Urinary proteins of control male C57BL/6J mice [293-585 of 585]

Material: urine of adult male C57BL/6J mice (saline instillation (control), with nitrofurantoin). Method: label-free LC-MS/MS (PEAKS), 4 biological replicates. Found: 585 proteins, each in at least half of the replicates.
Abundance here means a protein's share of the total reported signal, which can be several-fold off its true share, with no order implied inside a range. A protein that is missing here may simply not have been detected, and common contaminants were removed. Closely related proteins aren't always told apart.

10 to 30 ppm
symbol	protein_id
Adamts20	P59511
Angptl2	Q9R045
Atp6v1a	P50516
Axl	Q00993
Ca15	Q99N23
Ca6	P18761
Cdh11	P55288
Cdh16	O88338
Cgnl1	Q6AW69
Chil3	O35744
Cltc	Q68FD5
Cndp2	Q9D1A2
Col11a1	Q61245
Col3a1	P08121
Crot	Q9DC50
Cs	Q9CZU6
Ctc1	Q5SUQ9
Dpp4	P28843
Eef1a1	P10126
Egfr	Q01279
Fgg	Q8VCM7
Fry	E9Q8I9
Fuca1	Q99LJ1
Gk	Q64516
Gpc4	P51655
Gsta2	P10648
H2-D1	P14427
Hgfac	Q9R098
Itih4	A6X935
Lrrc19	Q8BZT5
Mcm4	P49717
Mfge8	P21956
Mpo	P11247
Myl6	Q60605
Naga	Q9QWR8
Nectin2	P32507
Nme2	Q01768
Npc2	Q9Z0J0
Npm1	Q61937
Nucb2	P81117
Pdzk1	Q9JIL4
Pgk1	P09411
Pklr	P53657
Pla2g7	Q60963
Prdx3	P20108
Prdx6	O08709
Rdx	P26043
Serpinc1	P32261
Smarca4	Q3TKT4
Smc1b	Q920F6
Sult1d1	Q3UZZ6
Susd2	Q9DBX3
Tenm1	Q9WTS4
Tpp1	O89023
Txnrd1	Q9JMH6
Uba1	Q02053

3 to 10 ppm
gene	accession
Aadat	Q9WVM8
Acadm	P45952
Acly	Q91V92
Aco1	P28271
Actn4	P57780
Acvr1b	Q61271
Adgrv1	Q8VHN7
Aga	Q64191
Agt	P11859
Alms1	Q8K4E0
Anxa1	P10107
Aoah	O35298
Apobr	Q8VBT6
Arpc1b	Q9WV32
Arsb	P50429
Asah2	Q9JHE3
Atp6v1b2	P62814
Atp8b5	A3FIN4
Blvrb	Q923D2
Bpnt1	Q9Z0S1
Brwd1	Q921C3
C4bpa	P08607
Calu	O35887
Capn1	O35350
Capzb	P47757
Cd177	Q8R2S8
Cd27	P41272
Cd300ld3	Q6SJQ5
Cdc42	P60766
Ceacam1	P31809
Cela3b	Q9CQ52
Cep131	Q62036
Ces1	Q8VCC2
Cfp	P11680
Col5a1	O88207
Col7a1	Q63870
Coro1a	O89053
Creg1	O88668
Csad	Q9DBE0
Cstb	Q62426
Ctsg	P28293
Ctsl	P06797
Dbi	P31786
Dcaf6	Q9DC22
Dock4	P59764
Dstn	Q9R0P5
Esam	Q925F2
Esd	Q9R0P3
F13a1	Q8BH61
Fah	P35505
G6pdx	Q00612
Galc	P54818
Glg1	Q61543
Glrx	Q9QUH0
Gnb2	P62880
Got2	P05202
Gsr	P47791
H2-Q10	P01898
Hao2	Q9NYQ2
Hcn2	O88703
Hpd	P49429
Hsp90aa1	P07901
Hspa1l	P16627
Igkv5-48	P01642
Il1rap	Q61730
Impa1	O55023
Itgb2	P11835
Khk	P97328
Lap3	Q9CPY7
Lman2	Q9DBH5
Lyz2	P08905
Man2b2	O54782
Mapre1	Q61166
Mei1	Q9D4I2
Mmp9	P41245
Mug1	P28665
Mycbp2	Q7TPH6
Myh14	Q6URW6
Nherf1	P70441
Nhlrc3	Q8CCH2
Ofd1	Q80Z25
P01631	P01631
Pa2g4	P50580
Pepd	Q11136
Pfn1	P62962
Pgd	Q9DCD0
Plaur	P35456
Plch1	Q4KWH5
Pls3	Q99K51
Pnp	P23492
Qdpr	Q8BVI4
Rab11a	P62492
Rps27a	P62983
Scgb1a1	Q06318
Scgb1c1	Q7M742
Serpinb1a	Q9D154
Sumo2	P61957
Syne1	Q6ZWR6
Thbd	P15306
Tkt	P40142
Tmem106b	Q80X71
Tnc	Q80YX1
Tnfrsf11a	O35305
Ttr	P07309
Ugp2	Q91ZJ5
Vasn	Q9CZT5
Vil1	Q62468
Vps35	Q9EQH3
Vstm2a	Q8R0A6
Vtn	P29788
Ywhab	Q9CQV8

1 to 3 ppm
symbol	accession
Acat1	Q8QZT1
Actr3	Q99JY9
Adcy10	Q8C0T9
Adgrf5	G5E8Q8
Apob	E9Q414
Arf3	P61205
Arhgdia	Q99PT1
Arpc2	Q9CVB6
Asgr1	P34927
Atp5f1b	P56480
Bdh2	Q8JZV9
Btd	Q8CIF4
C4b	P01029
Cct2	P80314
Cct8	P42932
Cd48	P18181
Cep250	Q60952
Chi3l1	Q61362
Clic1	Q9Z1Q5
Col15a1	O35206
Cycs	P62897
Dync1h1	Q9JHU4
Eef1g	Q9D8N0
Enoph1	Q8BGB7
Ezr	P26040
Fdps	Q920E5
Fuca2	Q99KR8
Gda	Q9R111
Gpi	P06745
Hcls1	P49710
Hk3	Q3TRM8
Hmgb1	P63158
Hspa4	Q61316
Islr	Q6GU68
Itih3	Q61704
Lrp1	Q91ZX7
Lum	P51885
Msn	P26041
Mucl2	P02815
Nudc	O35685
Pafah1b1	P63005
Park7	Q99LX0
Pdia3	P27773
Pik3ip1	Q7TMJ8
Ppib	P24369
Ppid	Q9CR16
Prdm16	A2A935
Prdx2	Q61171
Psma1	Q9R1P4
Psma2	P49722
Ptms	Q9D0J8
Rhoa	Q9QUI0
S100a8	P27005
Scgb2b24	Q7M747
Serpina3n	Q91WP6
Serpina6	Q06770
Slc34a1	Q60825
Slc5a8	Q8BYF6
Slpi	P97430
Smc3	Q9CW03
Snd1	Q78PY7
Spice1	Q8C804
Synj1	Q8CHC4
Tagln2	Q9WVA4
Tgm2	P21981
Tmsb4x	P20065
Tut7	Q5BLK4
Unc80	Q8BLN6
Ywhah	P68510
Ywhaq	P68254
Zfr	O88532

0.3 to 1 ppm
gene	protein_id
Apoa4	P06728
Apoe	P08226
Aprt	P08030
Bin2	D3Z6Q9
Capza2	P47754
Casp3	P70677
Cotl1	Q9CQI6
Cpne1	Q8C166
Defb50	Q6TU36
Dnah17	Q69Z23
Ebag9	Q9D0V7
Ech1	O35459
Fbxo11	Q7TPD1
Glul	P15105
Gstm2	P15626
H1-1	P43275
H2aj	Q8R1M2
Hbb-b1	P02088
Ifi30	Q9ESY9
Kctd12	Q6WVG3
Lbr	Q3U9G9
Lgals1	P16045
Lrrc66	Q8K0B3
Nckap1l	Q8K1X4
Ncl	P09405
Plec	Q9QXS1
Psmb1	O09061
Rin3	P59729
Rnpep	Q8VCT3
Rps3a	P97351
S100a11	P50543
Sh3bgrl	Q9JJU8
Svs4	P18419
Tuba1a	P68369
Vasp	P70460
Wdr1	O88342
Ywhag	P61982

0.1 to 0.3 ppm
gene_name	accession
Actn3	O88990
Apeh	Q8R146
Asxl1	P59598
Calr	P14211
Cd5l	Q9QWK4
Dpp3	Q99KK7
Eef1b	O70251
Hnrnpl	Q8R081
Itih2	Q61703
P84750	P84750
Padi4	Q9Z183
Pgm1	Q9D0F9
Srrm2	Q8BTI8
Srsf2	Q62093
Vars1	Q9Z1Q9

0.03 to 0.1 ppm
gene	accession
Ppm1g	Q61074
Stfa1	P35175

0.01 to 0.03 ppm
gene_name	protein_id
Klk1b5	P15945